Danio rerio ADP/ATP translocase (slc25a5)

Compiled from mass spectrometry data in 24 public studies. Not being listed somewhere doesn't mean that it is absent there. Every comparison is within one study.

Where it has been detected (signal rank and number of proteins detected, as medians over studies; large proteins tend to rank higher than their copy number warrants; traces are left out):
  ventricle; no. 6 of 5000 (1 study)
  PAC2 cells; no. 10 of 6400 (1 study)
  atrium; no. 14 of 5300 (1 study)
  heart; no. 14 of 1200 (1 study)
  heart atrium; no. 17 of 830 (1 study)
  larval trunk; no. 48 of 5700 (1 study)
  endothelial cells; no. 31 of 2000 (1 study)
  heart ventricle; no. 15 of 440 (1 study)
  liver; no. 40 of 3000 (2 studies, 20 to 59)
  embryo; no. 52 of 2700 (4 studies, 46 to 180)
  testis; no. 36 of 1100 (1 study)
  larva; no. 78 of 3700 (2 studies, 75 to 81)
  tectum and habenula; no. 36 of 720 (1 study)
  medulla oblongata; no. 33 of 580 (1 study)
  eye; no. 60 of 1700 (2 studies, 45 to 74)
  telencephalon; no. 46 of 700 (1 study)
  sperm; no. 150 of 4700 (1 study)
  gastrointestinal tract; no. 140 of 1700 (1 study)
  gut; no. 100 of 480 (1 study)

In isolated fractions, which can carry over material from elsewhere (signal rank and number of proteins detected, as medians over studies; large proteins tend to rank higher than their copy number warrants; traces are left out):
  heart ventricle, decellularized extracellular matrix; no. 11 of 360 (1 study)
  heart ventricle, half-decellularized extracellular matrix; no. 12 of 370 (1 study)
  retina photoreceptors, outer segments; no. 21 of 1000 (1 study)
  skeletal muscle, mitochondria; no. 29 of 1100 (1 study)
  brain, myelin; no. 29 of 480 (1 study)
  lens, nucleus; no. 270 of 1500 (1 study)
  lens, cortex; no. 350 of 1600 (1 study)